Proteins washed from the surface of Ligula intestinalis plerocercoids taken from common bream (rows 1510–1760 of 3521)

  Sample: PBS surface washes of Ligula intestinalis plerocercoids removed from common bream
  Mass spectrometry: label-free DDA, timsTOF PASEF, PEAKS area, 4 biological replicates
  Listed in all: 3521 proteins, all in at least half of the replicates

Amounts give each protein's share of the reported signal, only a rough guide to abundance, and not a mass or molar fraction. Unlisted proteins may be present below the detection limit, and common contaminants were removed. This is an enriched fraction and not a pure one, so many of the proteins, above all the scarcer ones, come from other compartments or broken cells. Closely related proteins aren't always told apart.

  TR146244 (Nardilysin) from Schistocephalus solidus [68 ppm, seen in 3 of 4]
  R3I93_011206 (Isoamyl acetate-hydrolyzing esterase 1 homolog) from Phoxinus phoxinus [68 ppm, seen in 3 of 4]
  R3I93_017942 (Vesicle-fusing ATPase) from Phoxinus phoxinus [68 ppm, seen in 3 of 4]
  DILT_LOCUS10857 (Transcriptional activator protein Pur-alpha) from Dibothriocephalus latus [68 ppm, seen in 3 of 4]
  TPM2 (Tropomyosin-2) from Schistocephalus solidus [68 ppm]
  TR99052 (serine--tRNA ligase) from Schistocephalus solidus [68 ppm]
  R3I93_018676 (Transketolase) from Phoxinus phoxinus [68 ppm, seen in 2 of 4]
  R3I93_007933 (Signal peptidase complex catalytic subunit SEC11) from Phoxinus phoxinus [68 ppm, seen in 3 of 4]
  DILT_LOCUS5264 (Ubiquitin carboxyl-terminal hydrolase) from Dibothriocephalus latus [68 ppm, seen in 3 of 4]
  TR124174 (Purine nucleoside phosphorylase) from Schistocephalus solidus [68 ppm, seen in 3 of 4]
  DILT_LOCUS1299 (K Homology domain-containing protein) from Dibothriocephalus latus [67 ppm, seen in 2 of 4]
  R3I93_019543 (deoxyribose-phosphate aldolase) from Phoxinus phoxinus [67 ppm, seen in 3 of 4]
  R3I93_021314 (Nucleophosmin) from Phoxinus phoxinus [67 ppm, seen in 2 of 4]
  SSLN_LOCUS7555 (Troponin C) from Schistocephalus solidus [67 ppm, seen in 2 of 4]
  R3I93_014221 (UV excision repair protein RAD23) from Phoxinus phoxinus [67 ppm, seen in 2 of 4]
  SSLN_LOCUS1310 (ADP-ribosylation factor 1) from Schistocephalus solidus [67 ppm]
  DILT_LOCUS16350 (Uncharacterized protein) from Dibothriocephalus latus [67 ppm]
  R3I93_018618 (chitinase) from Phoxinus phoxinus [67 ppm, seen in 3 of 4]
  HDID_LOCUS2318 (Proteasome subunit alpha type-6) from Hymenolepis diminuta [67 ppm]
  R3I93_006348 (Amidohydrolase-related domain-containing protein) from Phoxinus phoxinus [67 ppm]
  DILT_LOCUS6721 (Dynein heavy chain hydrolytic ATP-binding dynein motor region domain-containing protein) from Dibothriocephalus latus [67 ppm, seen in 3 of 4]
  R3I93_005511 (ATP-dependent 6-phosphofructokinase) from Phoxinus phoxinus [67 ppm]
  R3I93_014240 (Vitelline membrane outer layer protein 1 homolog) from Phoxinus phoxinus [67 ppm, seen in 3 of 4]
  SSLN_LOCUS4331 (Dynein light chain type 1) from Schistocephalus solidus [67 ppm, seen in 3 of 4]
  TR93012 (type I protein arginine methyltransferase) from Schistocephalus solidus [67 ppm, seen in 3 of 4]
  R3I93_005685 (K Homology domain-containing protein) from Phoxinus phoxinus [67 ppm, seen in 3 of 4]
  R3I93_008738 (26S proteasome non-ATPase regulatory subunit 4) from Phoxinus phoxinus [67 ppm]
  SAR1B (small monomeric GTPase) from Schistocephalus solidus [67 ppm, seen in 3 of 4]
  A0A5K3FDD9 (T-complex protein 1 subunit epsilon) from Mesocestoides corti [67 ppm]
  R3I93_001580 (Hemoglobin subunit alpha) from Phoxinus phoxinus [66 ppm]
  R3I93_016055 (Alpha-L-fucosidase) from Phoxinus phoxinus [66 ppm, seen in 3 of 4]
  R3I93_011428 (Tryptophan--tRNA ligase, cytoplasmic) from Phoxinus phoxinus [66 ppm]
  SSLN_LOCUS6836 (6-phosphofructokinase) from Schistocephalus solidus [66 ppm]
  DILT_LOCUS1021 (MPN domain-containing protein) from Dibothriocephalus latus [66 ppm, seen in 3 of 4]
  R3I93_010529 (Dynactin subunit 2) from Phoxinus phoxinus [66 ppm]
  R3I93_007503 (UDP-glucose:glycoprotein glucosyltransferase 1) from Phoxinus phoxinus [66 ppm]
  SSLN_LOCUS17439 (Charged multivesicular body protein 3) from Schistocephalus solidus [65 ppm]
  R3I93_003118 (Complement component C9) from Phoxinus phoxinus [65 ppm]
  ddx19 (RNA helicase) from Pimephales promelas [65 ppm]
  R3I93_020681 (RNA helicase) from Phoxinus phoxinus [65 ppm]
  TASK_LOCUS8580 (Inosine-5'-monophosphate dehydrogenase) from Taenia asiatica [65 ppm, seen in 3 of 4]
  MCOS_LOCUS8946 (40S ribosomal protein S6) from Mesocestoides corti [65 ppm]
  R3I93_017987 (PPM-type phosphatase domain-containing protein) from Phoxinus phoxinus [65 ppm]
  SSLN_LOCUS2821 (UV excision repair protein RAD23) from Schistocephalus solidus [65 ppm, seen in 3 of 4]
  RD23B (UV excision repair protein RAD23) from Schistocephalus solidus [65 ppm, seen in 3 of 4]
  DILT_LOCUS8421 (THIF-type NAD/FAD binding fold domain-containing protein) from Dibothriocephalus latus [65 ppm, seen in 3 of 4]
  HDID_LOCUS1830 (Ribosomal_L16 domain-containing protein) from Hymenolepis diminuta [65 ppm, seen in 3 of 4]
  EGR_08946 (60S ribosomal protein L10) from Echinococcus granulosus [65 ppm, seen in 3 of 4]
  DILT_LOCUS14001 (Peptidase M1 membrane alanine aminopeptidase domain-containing protein) from Dibothriocephalus latus [64 ppm]
  R3I93_009774 (Nop domain-containing protein) from Phoxinus phoxinus [64 ppm, seen in 3 of 4]
  DILT_LOCUS12515 (26S proteasome non-ATPase regulatory subunit 1) from Dibothriocephalus latus [64 ppm]
  SSLN_LOCUS6728 (Centrin) from Schistocephalus solidus [64 ppm, seen in 3 of 4]
  R3I93_017479 (Hydrolase RBBP9) from Phoxinus phoxinus [64 ppm, seen in 3 of 4]
  DILT_LOCUS7101 (EF-hand domain-containing protein) from Dibothriocephalus latus [64 ppm, seen in 2 of 4]
  MCOS_LOCUS3401 (cAMP-dependent protein kinase) from Mesocestoides corti [63 ppm]
  HDID_LOCUS9348 (ADP/ATP translocase) from Hymenolepis diminuta [63 ppm]
  R3I93_021801 (Carbonic anhydrase) from Phoxinus phoxinus [63 ppm, seen in 3 of 4]
  DILT_LOCUS17960 (Uncharacterized protein) from Dibothriocephalus latus [63 ppm]
  R3I93_021475 (Hydroxysteroid dehydrogenase-like protein 2) from Phoxinus phoxinus [63 ppm, seen in 3 of 4]
  R3I93_018826 (ATP-dependent 6-phosphofructokinase) from Phoxinus phoxinus [63 ppm, seen in 3 of 4]
  SSLN_LOCUS2759 (Aspartyl aminopeptidase) from Schistocephalus solidus [63 ppm, seen in 3 of 4]
  DILT_LOCUS7992 (Myosin motor domain-containing protein) from Dibothriocephalus latus [63 ppm, seen in 3 of 4]
  DILT_LOCUS9639 (Aminoacyl-transfer RNA synthetases class-II family profile domain-containing protein) from Dibothriocephalus latus [63 ppm, seen in 3 of 4]
  EgrG_000736050 (NAD(P)H-hydrate epimerase) from Echinococcus granulosus [63 ppm]
  A0A183T9A8 (HMG box domain-containing protein) from Schistocephalus solidus [63 ppm, seen in 3 of 4]
  R3I93_001747 (Carboxypeptidase) from Phoxinus phoxinus [62 ppm, seen in 2 of 4]
  SSLN_LOCUS8150 (Eukaryotic translation initiation factor 5) from Schistocephalus solidus [62 ppm, seen in 3 of 4]
  R3I93_021386 (14-3-3 domain-containing protein) from Phoxinus phoxinus [62 ppm]
  SSLN_LOCUS7666 (Coronin) from Schistocephalus solidus [62 ppm]
  DILT_LOCUS15104 (CS domain-containing protein) from Dibothriocephalus latus [62 ppm, seen in 3 of 4]
  DILT_LOCUS3715 (Hypoxanthine phosphoribosyltransferase) from Dibothriocephalus latus [62 ppm]
  R3I93_003839 (Glia maturation factor) from Phoxinus phoxinus [62 ppm]
  DILT_LOCUS2829 (10 kDa heat shock protein, mitochondrial) from Dibothriocephalus latus [62 ppm, seen in 2 of 4]
  SSLN_LOCUS18182 (Macro domain-containing protein) from Schistocephalus solidus [62 ppm, seen in 3 of 4]
  A0A5K3FW28 (UBA_e1_C domain-containing protein) from Mesocestoides corti [62 ppm, seen in 2 of 4]
  MCOS_LOCUS3996 (E1 ubiquitin-activating enzyme) from Mesocestoides corti [62 ppm, seen in 2 of 4]
  R3I93_012311 (Ubiquitin-like domain-containing protein) from Phoxinus phoxinus [62 ppm, seen in 3 of 4]
  SSLN_LOCUS14769 (Major egg antigen) from Schistocephalus solidus [62 ppm]
  TR124855 (PCI domain-containing protein) from Schistocephalus solidus [62 ppm, seen in 3 of 4]
  R3I93_016534 (IF rod domain-containing protein) from Phoxinus phoxinus [61 ppm]
  R3I93_018494 (Prostaglandin E synthase 3) from Phoxinus phoxinus [61 ppm]
  DILT_LOCUS16023 (Adenylate kinase active site lid domain-containing protein) from Dibothriocephalus latus [61 ppm, seen in 2 of 4]
  R3I93_013074 (Insulin-degrading enzyme) from Phoxinus phoxinus [61 ppm, seen in 3 of 4]
  SSLN_LOCUS283 (CSD_1 domain-containing protein) from Schistocephalus solidus [61 ppm, seen in 3 of 4]
  R3I93_017266 (Ubiquitin carboxyl-terminal hydrolase) from Phoxinus phoxinus [61 ppm, seen in 3 of 4]
  R3I93_004036 (Splicing factor, arginine/serine-rich 1) from Phoxinus phoxinus [61 ppm]
  R3I93_010374 (Immunoglobulin-like and fibronectin type III domain-containing protein 1) from Phoxinus phoxinus [61 ppm, seen in 3 of 4]
  R3I93_002856 (60S ribosomal protein L36a) from Phoxinus phoxinus [61 ppm, seen in 2 of 4]
  R3I93_010172 (omega-amidase) from Phoxinus phoxinus [60 ppm]
  R3I93_001966 (CSD domain-containing protein) from Phoxinus phoxinus [60 ppm]
  R3I93_003758 (MOB kinase activator 1A) from Phoxinus phoxinus [60 ppm, seen in 3 of 4]
  DILT_LOCUS12308 (Prolyl 4-hydroxylase alpha subunit domain-containing protein) from Dibothriocephalus latus [60 ppm, seen in 3 of 4]
  DILT_LOCUS593 (Uncharacterized protein) from Dibothriocephalus latus [60 ppm, seen in 3 of 4]
  TMOD (Tropomodulin) from Schistocephalus solidus [60 ppm]
  DILT_LOCUS93 (Uncharacterized protein) from Dibothriocephalus latus [60 ppm, seen in 3 of 4]
  SRSF1 (Serine/arginine-rich splicing factor 1) from Schistocephalus solidus [60 ppm, seen in 2 of 4]
  SSLN_LOCUS14923 (RRM domain-containing protein) from Schistocephalus solidus [60 ppm, seen in 2 of 4]
  A0A183TEM5 (Splicing factor, arginine/serine-rich 1) from Schistocephalus solidus [60 ppm, seen in 2 of 4]
  R3I93_020020 (ATP-dependent 6-phosphofructokinase) from Phoxinus phoxinus [60 ppm]
  PIMT (Protein-L-isoaspartate O-methyltransferase) from Schistocephalus solidus [60 ppm, seen in 3 of 4]
  RL11 (60S ribosomal protein L11) from Schistocephalus solidus [60 ppm, seen in 3 of 4]
  SSLN_LOCUS9163 (Heterogeneous nuclear ribonucleoprotein A1) from Schistocephalus solidus [59 ppm]
  I6SCB6 (Ribosomal protein L5) from Spirometra erinaceieuropaei [59 ppm, seen in 3 of 4]
  RL222 (Large ribosomal subunit protein eL22) from Schistocephalus solidus [59 ppm, seen in 3 of 4]
  DILT_LOCUS4166 (Large ribosomal subunit protein eL22) from Dibothriocephalus latus [59 ppm, seen in 3 of 4]
  BPNT1 (3'(2'),5'-bisphosphate nucleotidase 1) from Schistocephalus solidus [59 ppm]
  TR168198 (3'(2'),5'-bisphosphate nucleotidase 1) from Schistocephalus solidus [59 ppm]
  R3I93_006586 (Factor VII heavy chain) from Phoxinus phoxinus [59 ppm]
  R3I93_001666 (ATP synthase subunit f, mitochondrial) from Phoxinus phoxinus [59 ppm, seen in 3 of 4]
  R3I93_001740 (cAMP-dependent protein kinase type I-alpha regulatory subunit) from Phoxinus phoxinus [59 ppm]
  SUGT1 (Suppressor of G2 allele of SKP1 homolog) from Schistocephalus solidus [59 ppm]
  R3I93_006320 (Acid ceramidase) from Phoxinus phoxinus [59 ppm, seen in 3 of 4]
  SSLN_LOCUS4707 (purine-nucleoside phosphorylase) from Schistocephalus solidus [59 ppm, seen in 3 of 4]
  R3I93_000085 (IST1 homolog) from Phoxinus phoxinus [59 ppm, seen in 3 of 4]
  DILT_LOCUS10420 (Protein arginine N-methyltransferase domain-containing protein) from Dibothriocephalus latus [58 ppm, seen in 3 of 4]
  IF5 (Eukaryotic translation initiation factor 5) from Schistocephalus solidus [58 ppm, seen in 3 of 4]
  KC2D1 (Calcium/calmodulin-dependent protein kinase type II delta 1 chain) from Schistocephalus solidus [58 ppm]
  HNAJ_LOCUS899 (Tubulin beta chain) from Rodentolepis nana [58 ppm, seen in 3 of 4]
  R3I93_021179 (Hypoxia up-regulated protein 1) from Phoxinus phoxinus [58 ppm, seen in 3 of 4]
  SET (Protein SET) from Schistocephalus solidus [58 ppm, seen in 3 of 4]
  DILT_LOCUS11624 (Uncharacterized protein) from Dibothriocephalus latus [58 ppm, seen in 2 of 4]
  R3I93_006944 (vesicle-fusing ATPase) from Phoxinus phoxinus [58 ppm, seen in 3 of 4]
  DILT_LOCUS15970 (PH domain-containing protein) from Dibothriocephalus latus [58 ppm, seen in 3 of 4]
  A0A183TAB0 (cGMP-dependent protein kinase) from Schistocephalus solidus [58 ppm]
  MCOS_LOCUS5609 (EF-hand domain-containing protein) from Mesocestoides corti [58 ppm, seen in 3 of 4]
  EgrG_000750500 (Proteasome subunit alpha type) from Echinococcus granulosus [58 ppm]
  R3I93_015929 (peptidylprolyl isomerase) from Phoxinus phoxinus [58 ppm, seen in 3 of 4]
  R3I93_003356 (Fructose-1,6-bisphosphatase 1) from Phoxinus phoxinus [58 ppm]
  DILT_LOCUS4358 (Uncharacterized protein) from Dibothriocephalus latus [58 ppm]
  R3I93_020215 (Guanine nucleotide-binding protein G(i) subunit alpha-2) from Phoxinus phoxinus [58 ppm]
  DILT_LOCUS7187 (Cytosol aminopeptidase domain-containing protein) from Dibothriocephalus latus [57 ppm]
  DILT_LOCUS8710 (26S proteasome non-ATPase regulatory subunit 4) from Dibothriocephalus latus [57 ppm]
  R3I93_015361 (UBX domain-containing protein 1) from Phoxinus phoxinus [57 ppm]
  R3I93_017949 (Gelsolin-like domain-containing protein) from Phoxinus phoxinus [57 ppm, seen in 2 of 4]
  R3I93_022430 (Dihydrolipoyl dehydrogenase) from Phoxinus phoxinus [57 ppm, seen in 3 of 4]
  R3I93_009306 (Glycerol-3-phosphate dehydrogenase) from Phoxinus phoxinus [57 ppm]
  DILT_LOCUS14335 (Aldehyde dehydrogenase domain-containing protein) from Dibothriocephalus latus [57 ppm, seen in 3 of 4]
  DILT_LOCUS13673 (TATA-binding protein interacting (TIP20) domain-containing protein) from Dibothriocephalus latus [57 ppm]
  DILT_LOCUS15881 (PH domain-containing protein) from Dibothriocephalus latus [57 ppm, seen in 3 of 4]
  DILT_LOCUS11606 (Saccharopine dehydrogenase-like C-terminal domain-containing protein) from Dibothriocephalus latus [57 ppm, seen in 3 of 4]
  MCOS_LOCUS1542 (Glucose-6-phosphate 1-dehydrogenase) from Mesocestoides corti [57 ppm, seen in 3 of 4]
  R3I93_015017 (Heat shock 70 kDa protein 4) from Phoxinus phoxinus [56 ppm]
  DILT_LOCUS14660 (TOG domain-containing protein) from Dibothriocephalus latus [56 ppm]
  TR161717 (MPN domain-containing protein) from Schistocephalus solidus [56 ppm, seen in 3 of 4]
  DILT_LOCUS19025 (J domain-containing protein) from Dibothriocephalus latus [56 ppm]
  DILT_LOCUS15717 (Ribosomal protein L15) from Dibothriocephalus latus [56 ppm, seen in 3 of 4]
  TR147526 (Hemicentin-1) from Schistocephalus solidus [56 ppm, seen in 3 of 4]
  DILT_LOCUS15761 (Proteasomal ATPase second OB domain-containing protein) from Dibothriocephalus latus [56 ppm]
  R3I93_004063 (Clathrin heavy chain) from Phoxinus phoxinus [56 ppm, seen in 3 of 4]
  RL21 (60S ribosomal protein L21) from Schistocephalus solidus [56 ppm, seen in 3 of 4]
  TCPQ (T-complex protein 1 subunit theta) from Schistocephalus solidus [56 ppm, seen in 3 of 4]
  TR84370 (Microtubule-associated protein futsch) from Schistocephalus solidus [56 ppm, seen in 3 of 4]
  R3I93_007296 (CYRIA/CYRIB Rac1 binding domain-containing protein) from Phoxinus phoxinus [56 ppm, seen in 3 of 4]
  R3I93_020769 (Ubiquitin-like modifier-activating enzyme ATG7) from Phoxinus phoxinus [56 ppm, seen in 3 of 4]
  R3I93_015764 (Stress-70 protein, mitochondrial) from Phoxinus phoxinus [56 ppm]
  SSLN_LOCUS3981 (Cyclic nucleotide-binding domain-containing protein) from Schistocephalus solidus [55 ppm, seen in 3 of 4]
  TR87018 (NEDD8-activating enzyme E1 regulatory subunit) from Schistocephalus solidus [55 ppm, seen in 3 of 4]
  DILT_LOCUS5668 (Calpain catalytic domain-containing protein) from Dibothriocephalus latus [55 ppm]
  KHDR2 (KH domain-containing, RNA-binding, signal transduction-associated protein 2) from Schistocephalus solidus [55 ppm, seen in 2 of 4]
  R3I93_017300 (Complement C3) from Phoxinus phoxinus [55 ppm, seen in 3 of 4]
  DILT_LOCUS14334 (Uncharacterized protein) from Dibothriocephalus latus [55 ppm, seen in 3 of 4]
  SSLN_LOCUS9932 (Shootin-1) from Schistocephalus solidus [55 ppm]
  SSLN_LOCUS5544 (tRNA-synt_1c_C domain-containing protein) from Schistocephalus solidus [55 ppm, seen in 3 of 4]
  R3I93_001548 (Growth factor receptor-bound protein 2) from Phoxinus phoxinus [55 ppm, seen in 3 of 4]
  TR97087 (Ras-related protein Ral-A) from Schistocephalus solidus [55 ppm, seen in 3 of 4]
  R3I93_009273 (Succinate-semialdehyde dehydrogenase) from Phoxinus phoxinus [55 ppm, seen in 3 of 4]
  DILT_LOCUS9398 (Protein MEMO1) from Dibothriocephalus latus [55 ppm]
  DILT_LOCUS14992 (K Homology domain-containing protein) from Dibothriocephalus latus [55 ppm, seen in 3 of 4]
  DILT_LOCUS9861 (TUG ubiquitin-like domain-containing protein) from Dibothriocephalus latus [55 ppm]
  TR136981 (Uncharacterized protein) from Schistocephalus solidus [54 ppm]
  DILT_LOCUS5330 (glutamine--fructose-6-phosphate transaminase (isomerizing)) from Dibothriocephalus latus [54 ppm, seen in 3 of 4]
  SSLN_LOCUS849 (Eukaryotic translation initiation factor 2 subunit 1) from Schistocephalus solidus [54 ppm]
  DEOC (deoxyribose-phosphate aldolase) from Schistocephalus solidus [54 ppm]
  SEPIA (glutathione transferase) from Schistocephalus solidus [54 ppm, seen in 3 of 4]
  DILT_LOCUS19333 (Cytosolic fatty-acid binding proteins domain-containing protein) from Dibothriocephalus latus [54 ppm]
  DILT_LOCUS2494 (PH domain-containing protein) from Dibothriocephalus latus [54 ppm, seen in 3 of 4]
  DILT_LOCUS6535 (PCI domain-containing protein) from Dibothriocephalus latus [54 ppm, seen in 3 of 4]
  R3I93_022135 (CYRIA/CYRIB Rac1 binding domain-containing protein) from Phoxinus phoxinus [54 ppm, seen in 3 of 4]
  R3I93_015503 (Ras-related protein Rab-41) from Phoxinus phoxinus [54 ppm, seen in 3 of 4]
  DILT_LOCUS14215 (ubiquitinyl hydrolase 1) from Dibothriocephalus latus [54 ppm, seen in 3 of 4]
  UBA3 (NEDD8-activating enzyme E1 catalytic subunit) from Schistocephalus solidus [54 ppm, seen in 3 of 4]
  R3I93_000641 (Cysteine--tRNA ligase, cytoplasmic) from Phoxinus phoxinus [54 ppm, seen in 2 of 4]
  DILT_LOCUS7694 (CRAL-TRIO domain-containing protein) from Dibothriocephalus latus [54 ppm, seen in 3 of 4]
  MCOS_LOCUS6634 (ATP-dependent 6-phosphofructokinase) from Mesocestoides corti [54 ppm]
  R3I93_002932 (RRM domain-containing protein) from Phoxinus phoxinus [54 ppm, seen in 3 of 4]
  R3I93_007812 (Glycine amidinotransferase) from Phoxinus phoxinus [53 ppm, seen in 3 of 4]
  R3I93_001398 (Ribose-phosphate pyrophosphokinase N-terminal domain-containing protein) from Phoxinus phoxinus [53 ppm, seen in 2 of 4]
  R3I93_015036 (Non-selective voltage-gated ion channel VDAC1) from Phoxinus phoxinus [53 ppm]
  DILT_LOCUS2983 (Uncharacterized protein) from Dibothriocephalus latus [53 ppm, seen in 3 of 4]
  DILT_LOCUS9249 (Uncharacterized protein) from Dibothriocephalus latus [53 ppm, seen in 3 of 4]
  EGR_02392 (AP 2 complex subunit mu 1) from Echinococcus granulosus [53 ppm, seen in 3 of 4]
  R3I93_004251 (SMB domain-containing protein) from Phoxinus phoxinus [53 ppm]
  DILT_LOCUS14252 (Large ribosomal subunit protein uL2) from Dibothriocephalus latus [53 ppm, seen in 3 of 4]
  R3I93_005814 (tRNA-binding domain-containing protein) from Phoxinus phoxinus [53 ppm]
  CH10 (10 kDa heat shock protein, mitochondrial) from Schistocephalus solidus [53 ppm, seen in 2 of 4]
  SSLN_LOCUS10833 (10 kDa heat shock protein, mitochondrial) from Schistocephalus solidus [53 ppm, seen in 2 of 4]
  R3I93_000463 (PSI domain-containing protein) from Phoxinus phoxinus [53 ppm, seen in 2 of 4]
  R3I93_017262 (Sushi domain-containing protein) from Phoxinus phoxinus [53 ppm]
  TR101144 (ADP-ribosylation factor) from Schistocephalus solidus [53 ppm]
  R3I93_008473 (Alpha-soluble NSF attachment protein) from Phoxinus phoxinus [53 ppm, seen in 3 of 4]
  R3I93_022339 (Restin-like protein) from Phoxinus phoxinus [53 ppm]
  R3I93_014014 (glutamine--tRNA ligase) from Phoxinus phoxinus [53 ppm, seen in 3 of 4]
  DILT_LOCUS6057 (EIF3F/CSN6-like C-terminal domain-containing protein) from Dibothriocephalus latus [53 ppm, seen in 3 of 4]
  R3I93_011006 (UTP--glucose-1-phosphate uridylyltransferase) from Phoxinus phoxinus [52 ppm]
  DILT_LOCUS11141 (protein-serine/threonine phosphatase) from Dibothriocephalus latus [52 ppm]
  R3I93_017615 (Serine/threonine-protein phosphatase) from Phoxinus phoxinus [52 ppm]
  R3I93_015535 (LIM zinc-binding domain-containing protein) from Phoxinus phoxinus [52 ppm]
  DILT_LOCUS17959 (Calponin-homology (CH) domain-containing protein) from Dibothriocephalus latus [52 ppm, seen in 3 of 4]
  DILT_LOCUS10995 (Methylmalonyl-CoA mutase domain-containing protein) from Dibothriocephalus latus [52 ppm, seen in 3 of 4]
  BXL1 (Beta-D-xylosidase 1) from Schistocephalus solidus [52 ppm, seen in 3 of 4]
  DILT_LOCUS7290 (PFU domain-containing protein) from Dibothriocephalus latus [52 ppm]
  TASK_LOCUS7318 (Troponin i) from Taenia asiatica [52 ppm, seen in 3 of 4]
  EGR_06361 (Troponin I 4) from Echinococcus granulosus [52 ppm, seen in 3 of 4]
  R3I93_007525 (Muscle-restricted coiled-coil protein) from Phoxinus phoxinus [52 ppm, seen in 3 of 4]
  DILT_LOCUS17546 (Band 4.1 C-terminal domain-containing protein) from Dibothriocephalus latus [52 ppm]
  EGR_00804 (Small ribosomal subunit protein eS1) from Echinococcus granulosus [52 ppm, seen in 2 of 4]
  TASK_LOCUS2371 (Small ribosomal subunit protein eS1) from Taenia asiatica [52 ppm, seen in 2 of 4]
  B2CAZ2 (Small ribosomal subunit protein eS1) from Taenia solium [52 ppm, seen in 2 of 4]
  EgrG_001011600 (Small ribosomal subunit protein eS1) from Echinococcus granulosus [52 ppm, seen in 2 of 4]
  EmuJ_001011600 (Small ribosomal subunit protein eS1) from Echinococcus multilocularis [52 ppm, seen in 2 of 4]
  A3F4R3 (Ribosomal protein S3a) from Taenia asiatica [52 ppm, seen in 2 of 4]
  R3I93_015146 (Signal recognition particle subunit SRP72) from Phoxinus phoxinus [52 ppm, seen in 3 of 4]
  DILT_LOCUS6711 (Large ribosomal subunit protein uL15) from Dibothriocephalus latus [52 ppm, seen in 3 of 4]
  SSLN_LOCUS12905 (Thioredoxin domain-containing protein) from Schistocephalus solidus [51 ppm]
  EGR_02391 (26S protease regulatory subunit S10B) from Echinococcus granulosus [51 ppm]
  TR160657 (PDZ domain-containing protein) from Schistocephalus solidus [51 ppm]
  R3I93_022622 (Peptidase M14 carboxypeptidase A domain-containing protein) from Phoxinus phoxinus [51 ppm, seen in 2 of 4]
  DILT_LOCUS8701 (Succinate dehydrogenase [ubiquinone] iron-sulfur subunit, mitochondrial) from Dibothriocephalus latus [51 ppm, seen in 2 of 4]
  DILT_LOCUS13333 (Uncharacterized protein) from Dibothriocephalus latus [51 ppm, seen in 3 of 4]
  R3I93_003165 (Transcription factor BTF3) from Phoxinus phoxinus [51 ppm, seen in 2 of 4]
  R3I93_021318 (C1q domain-containing protein) from Phoxinus phoxinus [51 ppm, seen in 3 of 4]
  DILT_LOCUS15112 (Uncharacterized protein) from Dibothriocephalus latus [51 ppm]
  R3I93_009083 (Thioredoxin domain-containing protein) from Phoxinus phoxinus [51 ppm]
  DILT_LOCUS14069 (Uncharacterized protein) from Dibothriocephalus latus [51 ppm]
  R3I93_022975 (Glucose-6-phosphate isomerase) from Phoxinus phoxinus [51 ppm, seen in 2 of 4]
  R3I93_001673 (Protein flightless-1 homolog) from Phoxinus phoxinus [50 ppm, seen in 3 of 4]
  R3I93_005262 (10 kDa heat shock protein, mitochondrial) from Phoxinus phoxinus [50 ppm]
  DILT_LOCUS5517 (Small ribosomal subunit protein uS12) from Dibothriocephalus latus [50 ppm, seen in 3 of 4]
  DILT_LOCUS12238 (NEDD8-activating enzyme E1 catalytic subunit) from Dibothriocephalus latus [50 ppm, seen in 3 of 4]
  TR154482 (Phospholipase A-2-activating protein) from Schistocephalus solidus [50 ppm]
  DILT_LOCUS6984 (alanine transaminase) from Dibothriocephalus latus [50 ppm]
  R3I93_001965 (4-aminobutyrate aminotransferase, mitochondrial) from Phoxinus phoxinus [50 ppm, seen in 3 of 4]
  DILT_LOCUS2632 (LIM zinc-binding domain-containing protein) from Dibothriocephalus latus [50 ppm, seen in 3 of 4]
  DILT_LOCUS145 (FAS1 domain-containing protein) from Dibothriocephalus latus [50 ppm, seen in 3 of 4]
  DILT_LOCUS5087 (Initiation factor eIF2 gamma C-terminal domain-containing protein) from Dibothriocephalus latus [50 ppm]
  DILT_LOCUS8841 (Uncharacterized protein) from Dibothriocephalus latus [50 ppm]
  DILT_LOCUS13219 (26S proteasome non-ATPase regulatory subunit 1/RPN2 N-terminal domain-containing protein) from Dibothriocephalus latus [50 ppm, seen in 3 of 4]
  R3I93_007906 (CAP-Gly domain-containing protein) from Phoxinus phoxinus [50 ppm, seen in 3 of 4]
  R3I93_020917 (2-oxoglutarate dehydrogenase complex component E1) from Phoxinus phoxinus [50 ppm]
  R3I93_007396 (non-specific serine/threonine protein kinase) from Phoxinus phoxinus [49 ppm]
  DILT_LOCUS11339 (Uncharacterized protein) from Dibothriocephalus latus [49 ppm, seen in 3 of 4]